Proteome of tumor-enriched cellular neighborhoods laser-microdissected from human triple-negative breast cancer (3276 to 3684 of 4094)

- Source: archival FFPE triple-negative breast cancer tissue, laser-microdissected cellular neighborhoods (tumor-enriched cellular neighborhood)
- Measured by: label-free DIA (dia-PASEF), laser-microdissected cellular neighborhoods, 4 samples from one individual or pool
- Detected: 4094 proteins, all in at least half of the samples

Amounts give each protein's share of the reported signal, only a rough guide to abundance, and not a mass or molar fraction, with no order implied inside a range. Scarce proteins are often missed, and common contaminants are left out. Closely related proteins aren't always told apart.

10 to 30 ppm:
ACAD8 (Isobutyryl-CoA dehydrogenase, mitochondrial) [Q9UKU7]; ACAP2 (Arf-GAP with coiled-coil, ANK repeat and PH domain-containing protein 2) [Q15057]; ACSF2 (Medium-chain acyl-CoA ligase ACSF2, mitochondrial) [Q96CM8]; ACTR1B (Beta-centractin) [P42025]; ADI1 (Acireductone dioxygenase) [Q9BV57]; AFM (Afamin) [P43652]; AGO3 (Protein argonaute-3) [Q9H9G7]; AHCYL2 (Adenosylhomocysteinase 3) [Q96HN2]; AHDC1 (Transcription factor Gibbin) [Q5TGY3]; AKAP9 (A-kinase anchor protein 9) [Q99996]; ALDH1A3 (Retinaldehyde dehydrogenase 3) [P47895]; ALDH5A1 (Succinate-semialdehyde dehydrogenase, mitochondrial) [P51649]; ALG5 (Dolichyl-phosphate beta-glucosyltransferase) [Q9Y673]; ALKBH5 (RNA demethylase ALKBH5) [Q6P6C2]; AMDHD2 (N-acetylglucosamine-6-phosphate deacetylase) [Q9Y303]; ANAPC2 (Anaphase-promoting complex subunit 2) [Q9UJX6]; ANKRD17 (Ankyrin repeat domain-containing protein 17) [O75179]; ANKS1A (Ankyrin repeat and SAM domain-containing protein 1A) [Q92625]; AOX1 (Aldehyde oxidase) [Q06278].
ARAP1 (Arf-GAP with Rho-GAP domain, ANK repeat and PH domain-containing protein 1) [Q96P48]; ARHGAP18 (Rho GTPase-activating protein 18) [Q8N392]; ARHGAP4 (Rho GTPase-activating protein 4) [P98171]; ARHGEF37 (Rho guanine nucleotide exchange factor 37) [A1IGU5]; ARHGEF40 (Rho guanine nucleotide exchange factor 40) [Q8TER5]; ARHGEF5 (Rho guanine nucleotide exchange factor 5) [Q12774]; ARID1B (AT-rich interactive domain-containing protein 1B) [Q8NFD5]; ARRB1 (Beta-arrestin-1) [P49407]; ATL2 (Atlastin-2) [Q8NHH9]; ATP9A (Probable phospholipid-transporting ATPase IIA) [O75110]; ATXN2 (Ataxin-2) [Q99700]; BAG1 (BAG family molecular chaperone regulator 1) [Q99933]; BAG5 (BAG family molecular chaperone regulator 5) [Q9UL15]; BCCIP (BRCA2 and CDKN1A-interacting protein) [Q9P287]; BCR (Breakpoint cluster region protein) [P11274]; BCS1L (Mitochondrial chaperone BCS1) [Q9Y276]; BET1L (BET1-like protein) [Q9NYM9]; BIRC6 (Dual E2 ubiquitin-conjugating enzyme/E3 ubiquitin-protein ligase BIRC6) [Q9NR09]; BMP1 (Bone morphogenetic protein 1) [P13497].
BOLA1 (BolA-like protein 1) [Q9Y3E2]; BPIFA1 (BPI fold-containing family A member 1) [Q9NP55]; BPNT2 (Golgi-resident adenosine 3',5'-bisphosphate 3'-phosphatase) [Q9NX62]; BRD3 (Bromodomain-containing protein 3) [Q15059]; BSDC1 (BSD domain-containing protein 1) [Q9NW68]; BTD (Biotinidase) [P43251]; BUD23 (18S rRNA (guanine-N(7))-methyltransferase) [O43709]; BUD31 (Protein BUD31 homolog) [P41223]; C1GALT1 (Glycoprotein-N-acetylgalactosamine 3-beta-galactosyltransferase 1) [Q9NS00]; C4orf33 (UPF0462 protein C4orf33) [Q8N1A6]; CAB39 (Calcium-binding protein 39) [Q9Y376]; CAMK2D (Calcium/calmodulin-dependent protein kinase type II subunit delta) [Q13557]; CAMSAP3 (Calmodulin-regulated spectrin-associated protein 3) [Q9P1Y5]; CANT1 (Soluble calcium-activated nucleotidase 1) [Q8WVQ1]; CAPN7 (Calpain-7) [Q9Y6W3]; CBLB (E3 ubiquitin-protein ligase CBL-B) [Q13191]; CCDC25 (Coiled-coil domain-containing protein 25) [Q86WR0]; CCDC86 (Coiled-coil domain-containing protein 86) [Q9H6F5]; CCS (Copper chaperone for superoxide dismutase) [O14618].
CDAN1 (Codanin-1) [Q8IWY9]; CDC42BPG (Serine/threonine-protein kinase MRCK gamma) [Q6DT37]; CDK4 (Cyclin-dependent kinase 4) [P11802]; CFL2 (Cofilin-2) [Q9Y281]; CLASP1 (CLIP-associating protein 1) [Q7Z460]; CLASP2 (CLIP-associating protein 2) [O75122]; CLEC3B (Tetranectin) [P05452]; CLPTM1L (Lipid scramblase CLPTM1L) [Q96KA5]; COG2 (Conserved oligomeric Golgi complex subunit 2) [Q14746]; COMMD3 (COMM domain-containing protein 3) [Q9UBI1]; COMMD9 (COMM domain-containing protein 9) [Q9P000]; COPS7B (COP9 signalosome complex subunit 7b) [Q9H9Q2]; CPB2 (Carboxypeptidase B2) [Q96IY4]; CSNK1E (Casein kinase I isoform epsilon) [P49674]; CTNNBL1 (Beta-catenin-like protein 1) [Q8WYA6]; CTR9 (RNA polymerase-associated protein CTR9 homolog) [Q6PD62]; CTSC (Dipeptidyl peptidase 1) [P53634]; CWF19L1 (CWF19-like protein 1) [Q69YN2]; CXorf38 (Uncharacterized protein CXorf38) [Q8TB03].
DAXX (Death domain-associated protein 6) [Q9UER7]; DCAF8 (DDB1- and CUL4-associated factor 8) [Q5TAQ9]; DDR1 (Epithelial discoidin domain-containing receptor 1) [Q08345]; DDX10 (Probable ATP-dependent RNA helicase DDX10) [Q13206]; DEF6 (Differentially expressed in FDCP 6 homolog) [Q9H4E7]; DHODH (Dihydroorotate dehydrogenase (quinone), mitochondrial) [Q02127]; DHPS (Deoxyhypusine synthase) [P49366]; DHRS11 (Dehydrogenase/reductase SDR family member 11) [Q6UWP2]; DHX8 (ATP-dependent RNA helicase DHX8) [Q14562]; DMBT1 (Scavenger receptor cysteine-rich domain-containing protein DMBT1) [Q9UGM3]; DNTTIP2 (Deoxynucleotidyltransferase terminal-interacting protein 2) [Q5QJE6]; DOCK1 (Dedicator of cytokinesis protein 1) [Q14185]; DOCK2 (Dedicator of cytokinesis protein 2) [Q92608]; DPH1 (2-(3-amino-3-carboxypropyl)histidine synthase subunit 1) [Q9BZG8]; DPP9 (Dipeptidyl peptidase 9) [Q86TI2]; DPY30 (Protein dpy-30 homolog) [Q9C005]; DUS2 (tRNA-dihydrouridine(20) synthase [NAD(P)+]-like) [Q9NX74]; DUS3L (tRNA-dihydrouridine(47) synthase [NAD(P)(+)]-like) [Q96G46]; DUT (Deoxyuridine 5'-triphosphate nucleotidohydrolase, mitochondrial) [P33316].
DYRK1A (Dual specificity tyrosine-phosphorylation-regulated kinase 1A) [Q13627]; EFL1 (Elongation factor-like GTPase 1) [Q7Z2Z2]; EGFR (Epidermal growth factor receptor) [P00533]; EHMT2 (Histone-lysine N-methyltransferase EHMT2) [Q96KQ7]; ELMO2 (Engulfment and cell motility protein 2) [Q96JJ3]; ELMO3 (Engulfment and cell motility protein 3) [Q96BJ8]; ELOC (Elongin-C) [Q15369]; ENOPH1 (Enolase-phosphatase E1) [Q9UHY7]; EOGT (EGF domain-specific O-linked N-acetylglucosamine transferase) [Q5NDL2]; ERCC3 (General transcription and DNA repair factor IIH helicase/translocase subunit XPB) [P19447]; ETFB (Electron transfer flavoprotein subunit beta) [P38117]; ETFDH (Electron transfer flavoprotein-ubiquinone oxidoreductase, mitochondrial) [Q16134]; EXD2 (Exonuclease 3'-5' domain-containing protein 2) [Q9NVH0]; EXOC6B (Exocyst complex component 6B) [Q9Y2D4]; F13A1 (Coagulation factor XIII A chain) [P00488]; F8A1 (40-kDa huntingtin-associated protein) [P23610]; FAHD1 (Oxaloacetate tautomerase FAHD1, mitochondrial) [Q6P587]; FAM120B (Constitutive coactivator of peroxisome proliferator-activated receptor gamma) [Q96EK7]; FAM20B (Glycosaminoglycan xylosylkinase) [O75063].
FAM98A (Protein FAM98A) [Q8NCA5]; FBXL18 (F-box/LRR-repeat protein 18) [Q96ME1]; FBXL8 (F-box/LRR-repeat protein 8) [Q96CD0]; FCER1G (High affinity immunoglobulin epsilon receptor subunit gamma) [P30273]; FERMT2 (Fermitin family homolog 2) [Q96AC1]; FHIP2A (FHF complex subunit HOOK interacting protein 2A) [Q5W0V3]; FMNL1 (Formin-like protein 1) [O95466]; FMNL2 (Formin-like protein 2) [Q96PY5]; FMOD (Fibromodulin) [Q06828]; FNDC3B (Fibronectin type III domain-containing protein 3B) [Q53EP0]; FOLH1/FOLH1B (Glutamate carboxypeptidase 2) [Q04609]; FPGS (Folylpolyglutamate synthase, mitochondrial) [Q05932]; GEMIN4 (Gem-associated protein 4) [P57678]; GFPT2 (Glutamine--fructose-6-phosphate aminotransferase [isomerizing] 2) [O94808]; GGPS1 (Geranylgeranyl pyrophosphate synthase) [O95749]; GLA (Alpha-galactosidase A) [P06280]; GLMN (Glomulin) [Q92990]; GMPR (GMP reductase 1) [P36959]; GNG5 (Guanine nucleotide-binding protein G(I)/G(S)/G(O) subunit gamma-5) [P63218].
GNPAT (Dihydroxyacetone phosphate acyltransferase) [O15228]; GNPNAT1 (Glucosamine 6-phosphate N-acetyltransferase) [Q96EK6]; GOLGA4 (Golgin subfamily A member 4) [Q13439]; GOLGA7 (Golgin subfamily A member 7) [Q7Z5G4]; GPLD1 (Phosphatidylinositol-glycan-specific phospholipase D) [P80108]; GPN1 (GPN-loop GTPase 1) [Q9HCN4]; GRAMD1A (Protein Aster-A) [Q96CP6]; GTF2B (Transcription initiation factor IIB) [Q00403]; GZMA (Granzyme A) [P12544]; HAUS6 (HAUS augmin-like complex subunit 6) [Q7Z4H7]; HECTD3 (E3 ubiquitin-protein ligase HECTD3) [Q5T447]; HERC5 (E3 ISG15--protein ligase HERC5) [Q9UII4]; HLA-DRA (HLA class II histocompatibility antigen, DR alpha chain) [P01903]; HMCES (Abasic site processing protein HMCES) [Q96FZ2]; HNMT (Histamine N-methyltransferase) [P50135]; HSD17B7 (3-keto-steroid reductase/17-beta-hydroxysteroid dehydrogenase 7) [P56937]; HSPA12B (Heat shock 70 kDa protein 12B) [Q96MM6]; ICMT (Protein-S-isoprenylcysteine O-methyltransferase) [O60725]; IGHG4 (Immunoglobulin heavy constant gamma 4) [P01861].
IGHV3-15 (Immunoglobulin heavy variable 3-15) [A0A0B4J1V0]; IL36G (Interleukin-36 gamma) [Q9NZH8]; INPP4A (Inositol polyphosphate-4-phosphatase type I A) [Q96PE3]; INPP5D (Phosphatidylinositol 3,4,5-trisphosphate 5-phosphatase 1) [Q92835]; INTS10 (Integrator complex subunit 10) [Q9NVR2]; INTS13 (Integrator complex subunit 13) [Q9NVM9]; INTS4 (Integrator complex subunit 4) [Q96HW7]; INTS7 (Integrator complex subunit 7) [Q9NVH2]; INTS9 (Integrator complex subunit 9) [Q9NV88]; IRF2BP1 (Interferon regulatory factor 2-binding protein 1) [Q8IU81]; IRF2BPL (Probable E3 ubiquitin-protein ligase IRF2BPL) [Q9H1B7]; ISCA2 (Iron-sulfur cluster assembly 2 homolog, mitochondrial) [Q86U28]; ISY1 (Pre-mRNA-splicing factor ISY1 homolog) [Q9ULR0]; ITGB4 (Integrin beta-4) [P16144]; ITPA (Inosine triphosphate pyrophosphatase) [Q9BY32]; ITPR1 (Inositol 1,4,5-trisphosphate-gated calcium channel ITPR1) [Q14643]; JAK1 (Tyrosine-protein kinase JAK1) [P23458]; KANK2 (KN motif and ankyrin repeat domain-containing protein 2) [Q63ZY3]; KCMF1 (E3 ubiquitin-protein ligase KCMF1) [Q9P0J7].
KIAA0319L (Dyslexia-associated protein KIAA0319-like protein) [Q8IZA0]; KIDINS220 (Kinase D-interacting substrate of 220 kDa) [Q9ULH0]; L1RE1 (LINE-1 retrotransposable element ORF1 protein) [Q9UN81]; LAMC2 (Laminin subunit gamma-2) [Q13753]; LEMD3 (Inner nuclear membrane protein Man1) [Q9Y2U8]; LENG9 (Leukocyte receptor cluster member 9) [Q96B70]; LIG1 (DNA ligase 1) [P18858]; LIMCH1 (LIM and calponin homology domains-containing protein 1) [Q9UPQ0]; LPCAT2 (Lysophosphatidylcholine acyltransferase 2) [Q7L5N7]; LRRC14 (Leucine-rich repeat-containing protein 14) [Q15048]; LTBP1 (Latent-transforming growth factor beta-binding protein 1) [Q14766]; LYRM4 (LYR motif-containing protein 4) [Q9HD34]; LZTR1 (Leucine-zipper-like transcriptional regulator 1) [Q8N653]; MAN2B1 (Lysosomal alpha-mannosidase) [O00754]; MAP7D1 (MAP7 domain-containing protein 1) [Q3KQU3]; MAPRE3 (Microtubule-associated protein RP/EB family member 3) [Q9UPY8]; MARS2 (Methionine--tRNA ligase, mitochondrial) [Q96GW9]; MBD1 (Methyl-CpG-binding domain protein 1) [Q9UIS9]; MBLAC2 (Acyl-coenzyme A thioesterase MBLAC2) [Q68D91].
MCTP2 (Multiple C2 and transmembrane domain-containing protein 2) [Q6DN12]; MDC1 (Mediator of DNA damage checkpoint protein 1) [Q14676]; ME1 (NADP-dependent malic enzyme) [P48163]; MED16 (Mediator of RNA polymerase II transcription subunit 16) [Q9Y2X0]; MED23 (Mediator of RNA polymerase II transcription subunit 23) [Q9ULK4]; MED30 (Mediator of RNA polymerase II transcription subunit 30) [Q96HR3]; MEF2D (Myocyte-specific enhancer factor 2D) [Q14814]; MESD (LRP chaperone MESD) [Q14696]; MEX3A (RNA-binding protein MEX3A) [A1L020]; MFAP4 (Microfibril-associated glycoprotein 4) [P55083]; MGST1 (Microsomal glutathione S-transferase 1) [P10620]; MICAL3 ([F-actin]-monooxygenase MICAL3) [Q7RTP6]; MINDY4 (Probable ubiquitin carboxyl-terminal hydrolase MINDY-4) [Q4G0A6]; MMAA (Methylmalonic aciduria type A protein, mitochondrial) [Q8IVH4]; MNAT1 (CDK-activating kinase assembly factor MAT1) [P51948]; MRPL28 (Large ribosomal subunit protein bL28m) [Q13084]; MRPL49 (Large ribosomal subunit protein mL49) [Q13405]; MRPS31 (Small ribosomal subunit protein mS31) [Q92665]; MSLN (Mesothelin) [Q13421].
MST1R (Macrophage-stimulating protein receptor) [Q04912]; MT-ND4 (NADH-ubiquinone oxidoreductase chain 4) [P03905]; MTA1 (Metastasis-associated protein MTA1) [Q13330]; MTM1 (Myotubularin) [Q13496]; MYO1F (Unconventional myosin-If) [O00160]; MYO5A (Unconventional myosin-Va) [Q9Y4I1]; NADK (NAD kinase) [O95544]; NADSYN1 (Glutamine-dependent NAD(+) synthetase) [Q6IA69]; NAGA (Alpha-N-acetylgalactosaminidase) [P17050]; NBAS (NBAS subunit of NRZ tethering complex) [A2RRP1]; NEDD1 (Protein NEDD1) [Q8NHV4]; NELFCD (Negative elongation factor C/D) [Q8IXH7]; NEU1 (Sialidase-1) [Q99519]; NFIC (Nuclear factor 1 C-type) [P08651]; NFIX (Nuclear factor 1 X-type) [Q14938]; NFS1 (Cysteine desulfurase) [Q9Y697]; NIPBL (Nipped-B-like protein) [Q6KC79]; NLE1 (Notchless protein homolog 1) [Q9NVX2]; NLRX1 (NLR family member X1) [Q86UT6].
NMD3 (60S ribosomal export protein NMD3) [Q96D46]; NOC3L (Nucleolar complex protein 3 homolog) [Q8WTT2]; NOC4L (Nucleolar complex protein 4 homolog) [Q9BVI4]; NOL7 (U3 small nucleolar RNA-associated protein NOL7) [Q9UMY1]; NOL9 (Polynucleotide 5'-hydroxyl-kinase NOL9) [Q5SY16]; NOP10 (H/ACA ribonucleoprotein complex subunit 3) [Q9NPE3]; NOP9 (Nucleolar protein 9) [Q86U38]; NPB (Neuropeptide B) [Q8NG41]; NT5DC3 (5'-nucleotidase domain-containing protein 3) [Q86UY8]; NT5E (5'-nucleotidase) [P21589]; NUP43 (Nucleoporin Nup43) [Q8NFH3]; NUP58 (Nucleoporin p58/p45) [Q9BVL2]; NVL (Nuclear valosin-containing protein-like) [O15381]; OARD1 (ADP-ribose glycohydrolase OARD1) [Q9Y530]; OCRL (Inositol polyphosphate 5-phosphatase OCRL) [Q01968]; ORC2 (Origin recognition complex subunit 2) [Q13416]; OSBPL11 (Oxysterol-binding protein-related protein 11) [Q9BXB4]; OSTC (Oligosaccharyltransferase complex subunit OSTC) [Q9NRP0]; OTUD7B (OTU domain-containing protein 7B) [Q6GQQ9].
OTULIN (Ubiquitin thioesterase otulin) [Q96BN8]; PAF1 (RNA polymerase II-associated factor 1 homolog) [Q8N7H5]; PARP4 (Protein mono-ADP-ribosyltransferase PARP4) [Q9UKK3]; PBRM1 (Protein polybromo-1) [Q86U86]; PCMTD1 (Protein-L-isoaspartate O-methyltransferase domain-containing protein 1) [Q96MG8]; PCNT (Pericentrin) [O95613]; PECAM1 (Platelet endothelial cell adhesion molecule) [P16284]; PFKM (ATP-dependent 6-phosphofructokinase, muscle type) [P08237]; PGLYRP2 (N-acetylmuramoyl-L-alanine amidase) [Q96PD5]; PHAX (Phosphorylated adapter RNA export protein) [Q9H814]; PHF14 (PHD finger protein 14) [O94880]; PHLDB1 (Pleckstrin homology-like domain family B member 1) [Q86UU1]; PI4K2A (Phosphatidylinositol 4-kinase type 2-alpha) [Q9BTU6]; PI4KA (Phosphatidylinositol 4-kinase alpha) [P42356]; PIAS2 (E3 SUMO-protein ligase PIAS2) [O75928]; PIEZO1 (Piezo-type mechanosensitive ion channel component 1) [Q92508]; PIGR (Polymeric immunoglobulin receptor) [P01833]; PIGU (GPI-anchor transamidase component PIGU) [Q9H490]; PITPNA (Phosphatidylinositol transfer protein alpha isoform) [Q00169].
PKP4 (Plakophilin-4) [Q99569]; PLBD1 (Phospholipase B-like 1) [Q6P4A8]; PLBD2 (Putative phospholipase B-like 2) [Q8NHP8]; PLCB4 (1-phosphatidylinositol 4,5-bisphosphate phosphodiesterase beta-4) [Q15147]; PLCG2 (1-phosphatidylinositol 4,5-bisphosphate phosphodiesterase gamma-2) [P16885]; PLEKHO2 (Pleckstrin homology domain-containing family O member 2) [Q8TD55]; PLXNB1 (Plexin-B1) [O43157]; PNKP (Bifunctional polynucleotide phosphatase/kinase) [Q96T60]; POLG (DNA polymerase subunit gamma-1) [P54098]; POLR1B (DNA-directed RNA polymerase I subunit RPA2) [Q9H9Y6]; POLR1C (DNA-directed RNA polymerases I and III subunit RPAC1) [O15160]; POLR2G (DNA-directed RNA polymerase II subunit RPB7) [P62487]; POLR3B (DNA-directed RNA polymerase III subunit RPC2) [Q9NW08]; PPIG (Peptidyl-prolyl cis-trans isomerase G) [Q13427]; PPIL2 (RING-type E3 ubiquitin-protein ligase PPIL2) [Q13356]; PPP6R2 (Serine/threonine-protein phosphatase 6 regulatory subunit 2) [O75170]; PPP6R3 (Serine/threonine-protein phosphatase 6 regulatory subunit 3) [Q5H9R7]; PPWD1 (Peptidylprolyl isomerase domain and WD repeat-containing protein 1) [Q96BP3]; PRKCI (Protein kinase C iota type) [P41743].
PRKD2 (Serine/threonine-protein kinase D2) [Q9BZL6]; PRMT2 (Protein arginine N-methyltransferase 2) [P55345]; PRMT6 (Protein arginine N-methyltransferase 6) [Q96LA8]; PSMD10 (26S proteasome non-ATPase regulatory subunit 10) [O75832]; PSPH (Phosphoserine phosphatase) [P78330]; PTRH2 (Peptidyl-tRNA hydrolase 2, mitochondrial) [Q9Y3E5]; Q6ZSR9 (Uncharacterized protein FLJ45252); RAB24 (Ras-related protein Rab-24) [Q969Q5]; RAB3GAP1 (Rab3 GTPase-activating protein catalytic subunit) [Q15042]; RABGAP1L (Rab GTPase-activating protein 1-like) [Q5R372]; RAI14 (Ankycorbin) [Q9P0K7]; RAMAC (RNA guanine-N7 methyltransferase activating subunit) [Q9BTL3]; RANBP9 (Ran-binding protein 9) [Q96S59]; RBMXL1 (RNA binding motif protein, X-linked-like-1) [Q96E39]; RECQL5 (ATP-dependent DNA helicase Q5) [O94762]; RIF1 (Telomere-associated protein RIF1) [Q5UIP0]; RNF2 (E3 ubiquitin-protein ligase RING2) [Q99496]; RNF214 (RING finger protein 214) [Q8ND24]; RNGTT (mRNA-capping enzyme) [O60942].
RP2 (Protein XRP2) [O75695]; RPIA (Ribose-5-phosphate isomerase) [P49247]; RPRD2 (Regulation of nuclear pre-mRNA domain-containing protein 2) [Q5VT52]; RPS6KA1 (Ribosomal protein S6 kinase alpha-1) [Q15418]; RPS6KA4 (Ribosomal protein S6 kinase alpha-4) [O75676]; RRP8 (Ribosomal RNA-processing protein 8) [O43159]; RSAD2 (S-adenosylmethionine-dependent nucleotide dehydratase RSAD2) [Q8WXG1]; RTRAF (RNA transcription, translation and transport factor protein) [Q9Y224]; RUNX1 (Runt-related transcription factor 1) [Q01196]; RWDD4 (RWD domain-containing protein 4) [Q6NW29]; S100A14 (Protein S100-A14) [Q9HCY8]; SBF1 (Myotubularin-related protein 5) [O95248]; SEC24B (Protein transport protein Sec24B) [O95487]; SERPINA6 (Corticosteroid-binding globulin) [P08185]; SERPINB13 (Serpin B13) [Q9UIV8]; SGPL1 (Sphingosine-1-phosphate lyase 1) [O95470]; SH2B1 (SH2B adapter protein 1) [Q9NRF2]; SH3KBP1 (SH3 domain-containing kinase-binding protein 1) [Q96B97]; SHOC2 (Leucine-rich repeat protein SHOC-2) [Q9UQ13].
SKIC3 (Superkiller complex protein 3) [Q6PGP7]; SKIC8 (Superkiller complex protein 8) [Q9GZS3]; SLAIN2 (SLAIN motif-containing protein 2) [Q9P270]; SLC4A2 (Anion exchange protein 2) [P04920]; SMARCC1 (SWI/SNF complex subunit SMARCC1) [Q92922]; SMG1 (Serine/threonine-protein kinase SMG1) [Q96Q15]; SNTB1 (Beta-1-syntrophin) [Q13884]; SNX18 (Sorting nexin-18) [Q96RF0]; SRCAP (Helicase SRCAP) [Q6ZRS2]; STAG1 (Cohesin subunit SA-1) [Q8WVM7]; STAP2 (Signal-transducing adaptor protein 2) [Q9UGK3]; STAT5A (Signal transducer and activator of transcription 5A) [P42229]; STBD1 (Starch-binding domain-containing protein 1) [O95210]; STIM1 (Stromal interaction molecule 1) [Q13586]; STRN3 (Striatin-3) [Q13033]; STX16 (Syntaxin-16) [O14662]; SYNJ1 (Synaptojanin-1) [O43426]; TAB1 (TGF-beta-activated kinase 1 and MAP3K7-binding protein 1) [Q15750]; TAF6 (Transcription initiation factor TFIID subunit 6) [P49848].
TBC1D17 (TBC1 domain family member 17) [Q9HA65]; TBP (TATA-box-binding protein) [P20226]; TCAF2 (TRPM8 channel-associated factor 2) [A6NFQ2]; TENT5A (Terminal nucleotidyltransferase 5A) [Q96IP4]; TERF2 (Telomeric repeat-binding factor 2) [Q15554]; TFB1M (Dimethyladenosine transferase 1, mitochondrial) [Q8WVM0]; THBS3 (Thrombospondin-3) [P49746]; THEM4 (Acyl-coenzyme A thioesterase THEM4) [Q5T1C6]; THEMIS2 (Protein THEMIS2) [Q5TEJ8]; THUMPD3 (tRNA (guanine(6)-N(2))-methyltransferase THUMP3) [Q9BV44]; TMA7B/TMA7 (Translation machinery-associated protein 7B) [A0A024R1R8]; TMEM201 (Transmembrane protein 201) [Q5SNT2]; TMEM63A (Mechanosensitive cation channel TMEM63A) [O94886]; TMF1 (TATA element modulatory factor) [P82094]; TMT1A (Thiol S-methyltransferase TMT1A) [Q9H8H3]; TOMM6 (Mitochondrial import receptor subunit TOM6 homolog) [Q96B49]; TOR2A (Torsin-2A) [Q5JU69]; TPMT (Thiopurine S-methyltransferase) [P51580]; TRAF4 (TNF receptor-associated factor 4) [Q9BUZ4].
TRAPPC9 (Trafficking protein particle complex subunit 9) [Q96Q05]; TRIM14 (Tripartite motif-containing protein 14) [Q14142]; TRIM27 (Zinc finger protein RFP) [P14373]; TRIM33 (E3 ubiquitin-protein ligase TRIM33) [Q9UPN9]; TRMT112 (Multifunctional methyltransferase subunit TRM112-like protein) [Q9UI30]; TRNT1 (CCA tRNA nucleotidyltransferase 1, mitochondrial) [Q96Q11]; TSC2 (Tuberin) [P49815]; TSEN34 (tRNA-splicing endonuclease subunit Sen34) [Q9BSV6]; TTC39B (Tetratricopeptide repeat protein 39B) [Q5VTQ0]; TTC39C (Tetratricopeptide repeat protein 39C) [Q8N584]; TTR (Transthyretin) [P02766]; TWF2 (Twinfilin-2) [Q6IBS0]; TXNRD2 (Thioredoxin reductase 2, mitochondrial) [Q9NNW7]; UBAP2 (Ubiquitin-associated protein 2) [Q5T6F2]; UBE3A (Ubiquitin-protein ligase E3A) [Q05086]; UBR3 (E3 ubiquitin-protein ligase UBR3) [Q6ZT12]; UCKL1 (Uridine-cytidine kinase-like 1) [Q9NWZ5]; UEVLD (Ubiquitin-conjugating enzyme E2 variant 3) [Q8IX04]; UPF3B (Regulator of nonsense transcripts 3B) [Q9BZI7].
URB2 (Unhealthy ribosome biogenesis protein 2 homolog) [Q14146]; URGCP (Up-regulator of cell proliferation) [Q8TCY9]; UST (Uronyl 2-sulfotransferase) [Q9Y2C2]; UTP15 (U3 small nucleolar RNA-associated protein 15 homolog) [Q8TED0]; UTP20 (Small subunit processome component 20 homolog) [O75691]; VAV2 (Guanine nucleotide exchange factor VAV2) [P52735]; VCPIP1 (Deubiquitinating protein VCPIP1) [Q96JH7]; VMA22 (Vacuolar ATPase assembly protein VMA22) [Q96NT0]; VPS13C (Intermembrane lipid transfer protein VPS13C) [Q709C8]; VPS50 (Syndetin) [Q96JG6]; VPS53 (Vacuolar protein sorting-associated protein 53 homolog) [Q5VIR6]; VPS8 (Vacuolar protein sorting-associated protein 8 homolog) [Q8N3P4]; VWF (von Willebrand factor) [P04275]; WAPL (Wings apart-like protein homolog) [Q7Z5K2]; WASHC3 (WASH complex subunit 3) [Q9Y3C0]; WDFY1 (WD repeat and FYVE domain-containing protein 1) [Q8IWB7]; WDHD1 (WD repeat and HMG-box DNA-binding protein 1) [O75717]; WDR37 (WD repeat-containing protein 37) [Q9Y2I8]; WDR70 (WD repeat-containing protein 70) [Q9NW82].
WDR75 (WD repeat-containing protein 75) [Q8IWA0]; WDR81 (WD repeat-containing protein 81) [Q562E7]; XRCC4 (DNA repair protein XRCC4) [Q13426]; YIF1B (Protein YIF1B) [Q5BJH7]; YOD1 (Ubiquitin thioesterase OTU1) [Q5VVQ6]; ZMYND8 (MYND-type zinc finger-containing chromatin reader ZMYND8) [Q9ULU4]; ZNF326 (DBIRD complex subunit ZNF326) [Q5BKZ1]; ZNG1B/ZNG1A (Zinc-regulated GTPase metalloprotein activator 1B) [Q8IUF1]; ZSWIM8 (Zinc finger SWIM domain-containing protein 8) [A7E2V4]; ZW10 (Centromere/kinetochore protein zw10 homolog) [O43264].